## DRN1 – CWF19-like protein DRN1, Saccharomyces cerevisiae

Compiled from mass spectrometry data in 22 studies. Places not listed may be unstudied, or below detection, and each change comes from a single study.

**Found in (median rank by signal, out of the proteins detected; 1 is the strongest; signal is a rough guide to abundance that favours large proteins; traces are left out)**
* cultured cells | #2400 of 3900 (19 studies, middle half 2100 to 2700)

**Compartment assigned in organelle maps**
* nucleus | yeast cells

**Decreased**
* Saccharomyces cerevisiae chemostat cultures at dilution rate 0.2 per hour; nitrogen limitation (C/N 50) vs carbon limitation: 1.5-fold (n=2)
* haploid Saccharomyces cerevisiae cells grown in SCD medium; prior heat shock vs no heat shock, 1 h glucose starvation: 1.6-fold (n=4)

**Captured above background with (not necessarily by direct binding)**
* anti-FLAG pull-downs from Saccharomyces cerevisiae cells; FLAG-tagged Jlp2 pull-down vs HA-tagged Jlp2 control: 16-fold (n=4)

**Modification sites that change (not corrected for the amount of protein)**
* S242 phosphorylation (P53255): Saccharomyces cerevisiae BY4741 cells; starvation vs exponential growth: 5.5-fold lower (n=2)